Pseudomonas aeruginosa PA4739, BON domain-containing protein [Q9HV60]

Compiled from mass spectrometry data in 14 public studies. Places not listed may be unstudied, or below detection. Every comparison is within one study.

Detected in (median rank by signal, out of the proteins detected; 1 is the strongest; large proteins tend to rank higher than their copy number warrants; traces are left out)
* cultured cells | #490 of 2800 (9 studies, middle half 130 to 510)
* cultured cells (Pseudomonas aeruginosa with Pseudomonas phage phiKZ) | #1100 of 3000 (2 studies, 580 to 1700)
* intracellular in epithelial cells (Pseudomonas aeruginosa with Homo sapiens) | #2000 of 4200 (1 study)

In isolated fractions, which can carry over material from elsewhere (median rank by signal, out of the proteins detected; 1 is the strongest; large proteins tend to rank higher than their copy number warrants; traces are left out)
* cultured cells, culture medium | #44 of 520 (2 studies, 13 to 76)
* cultured cells, soluble fraction | #200 of 2200 (1 study)
* cultured cells, cell surface | #130 of 930 (1 study)

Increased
* Pseudomonas aeruginosa clinical isolate LESB58 grown in cation-adjusted Mueller-Hinton broth; hydrogen peroxide (2 h) vs untreated 2 h control: 5.7x (n=4)
* Pseudomonas aeruginosa PAO1 cells; 10 µM D3 vs DMSO: 3.8x (n=4)

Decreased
* Pseudomonas aeruginosa clinical isolate LESB58 grown in cation-adjusted Mueller-Hinton broth; aztreonam (4 h) vs untreated 4 h control: 13x (n=4)
* Pseudomonas aeruginosa clinical isolate LESB58 grown in cation-adjusted Mueller-Hinton broth; carbenicillin (4 h) vs untreated 4 h control: 20x (n=4)
* Pseudomonas aeruginosa clinical isolate LESB58 grown in cation-adjusted Mueller-Hinton broth; piperacillin (4 h) vs untreated 4 h control: 13x (n=4)
* Pseudomonas aeruginosa clinical isolate LESlike1 grown in cation-adjusted Mueller-Hinton broth; carbenicillin (4 h) vs untreated 4 h control: 4x (n=4)
* Pseudomonas aeruginosa cultured in LB medium to early stationary phase; oxaborole-resistant mutant 5 vs wild type: 2.3x (n=4)
* Pseudomonas aeruginosa cultured in LB medium to early stationary phase; oxaborole-resistant mutant 7 vs wild type: 2.7x (n=4)
* Pseudomonas aeruginosa cultured in LB medium to early stationary phase; oxaborole-resistant mutant 10 vs wild type: 3.7x (n=4)
* Pseudomonas aeruginosa cultured in LB medium to early stationary phase; oxaborole-resistant mutant 11 vs wild type: 6.7x (n=4)